## Neurospora crassa gdh-1 NAD-specific glutamate dehydrogenase [P00365]

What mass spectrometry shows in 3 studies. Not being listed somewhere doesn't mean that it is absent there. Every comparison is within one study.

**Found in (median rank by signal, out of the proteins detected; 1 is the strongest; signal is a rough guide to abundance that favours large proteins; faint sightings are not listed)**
* conidia; rank 180 of 3600 (1 study)
* mycelium; rank 370 of 3600 (1 study)
* cultured cells; rank 960 of 3200 (2 studies, 760 to 1200)